== Proteins co-purifying with FLAG-tagged wild-type RPAP3 from human HEK293T cells ==

RPAP3 is the TPR-domain scaffold of the R2TP co-chaperone complex, which with RUVBL1, RUVBL2 and PIH1D1 and a prefoldin-like module makes up the PAQosome and recruits HSP90 to client complexes. FLAG-tagged wild-type RPAP3 was transiently expressed in HEK293T cells, purified with anti-FLAG beads and compared with empty-vector purifications.

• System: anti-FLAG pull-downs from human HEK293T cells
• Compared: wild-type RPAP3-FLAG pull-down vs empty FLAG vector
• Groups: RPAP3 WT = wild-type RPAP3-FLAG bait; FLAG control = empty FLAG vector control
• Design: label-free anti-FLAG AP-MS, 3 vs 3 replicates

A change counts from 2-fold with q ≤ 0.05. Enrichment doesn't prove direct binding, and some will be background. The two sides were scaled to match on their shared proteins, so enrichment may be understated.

Of 336 proteins tested, 43 were enriched.

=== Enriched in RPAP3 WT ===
• RPAP3, RNA polymerase II-associated protein 3; 19000×, 3/3 agree
• RUVBL1, RuvB-like 1; 13000×, 3/3 agree
• RUVBL2, RuvB-like 2; 1200×, 3/3 agree
• PIH1D1, PIH1 domain-containing protein 1; 23×, 3/3 agree
• RPL7, Large ribosomal subunit protein uL30; 8.3×, 3/3 agree
• RPL6, Large ribosomal subunit protein eL6; 7.7×, 3/3 agree
• HSPA1B/HSPA1A, Heat shock 70 kDa protein 1B; 6.4×, 3/3 agree
• RPL4, Large ribosomal subunit protein uL4; 6×, 3/3 agree
• HSPH1, Heat shock protein 105 kDa; 5.3×, 3/3 agree
• RPL32, Large ribosomal subunit protein eL32; 5×, 2/2 agree
• RPS6, Small ribosomal subunit protein eS6; 4.4×, 3/3 agree
• RPS26/RPS26P11, Small ribosomal subunit protein eS26; 4.3×, 3/3 agree
• HSPA8, Heat shock cognate 71 kDa protein; 4.1×, 3/3 agree
• RPL18A, Large ribosomal subunit protein eL20; 3.9×, 3/3 agree
• RPL14, Large ribosomal subunit protein eL14; 3.7×, 3/3 agree
• RPLP1, Large ribosomal subunit protein P1; 3.7×, 3/3 agree
• RPL3, Large ribosomal subunit protein uL3; 3.6×, 3/3 agree
• RPL27A, Large ribosomal subunit protein uL15; 3.6×, 3/3 agree
• RPL13A, Large ribosomal subunit protein uL13; 3.5×, 3/3 agree
• DHX9, ATP-dependent RNA helicase A; 3.4×, 3/3 agree
• RPL35, Large ribosomal subunit protein uL29; 3.4×, 3/3 agree
• RPLP0, Large ribosomal subunit protein uL10; 3.3×, 3/3 agree
• RPS8, Small ribosomal subunit protein eS8; 3.2×, 3/3 agree
• RPL23A, Large ribosomal subunit protein uL23; 3×, 3/3 agree
• RPL24, Large ribosomal subunit protein eL24; 2.9×, 3/3 agree
• HSPA4, Heat shock 70 kDa protein 4; 2.7×, 3/3 agree
• RPS18, Small ribosomal subunit protein uS13; 2.7×, 3/3 agree
• RPS2, Small ribosomal subunit protein uS5; 2.7×, 3/3 agree
• HSP90AA1, Heat shock protein HSP 90-alpha; 2.7×, 3/3 agree
• HSP90AB1, Heat shock protein HSP 90-beta; 2.3×, 3/3 agree
• RPL7A, Large ribosomal subunit protein eL8; 2.1×, 3/3 agree
• RPS4X, Small ribosomal subunit protein eS4, X isoform; 2×, 3/3 agree

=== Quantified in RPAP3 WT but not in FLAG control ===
• DNAAF10, Dynein axonemal assembly factor 10; 3/3 replicates
• URI1, Unconventional prefoldin RPB5 interactor 1; 3/3 replicates
• ASDURF, ASNSD1 upstream open reading frame protein; 3/3 replicates
• RB1CC1, RB1-inducible coiled-coil protein 1; 3/3 replicates
• PFDN6, Prefoldin subunit 6; 3/3 replicates
• PDRG1, p53 and DNA damage-regulated protein 1; 3/3 replicates
• UXT, Protein UXT; 3/3 replicates
• RPS23, Small ribosomal subunit protein uS12; 3/3 replicates
• RRP1B, Ribosomal RNA processing protein 1 homolog B; 3/3 replicates
• BOP1, Ribosome biogenesis protein BOP1; 3/3 replicates
• DHX30, ATP-dependent RNA helicase DHX30; 3/3 replicates

The largest measured enrichments are for the core R2TP subunits RUVBL1, RUVBL2 and PIH1D1. HSP70 and HSP90 chaperones, prefoldin-like subunits (URI1, PFDN6, UXT, PDRG1, ASDURF) and DNAAF10 are also recovered, the latter two groups only with the bait. Many ribosomal proteins are also enriched; ribosomes are a frequent background in affinity purifications, so their presence should not alone be read as a specific RPAP3 interaction.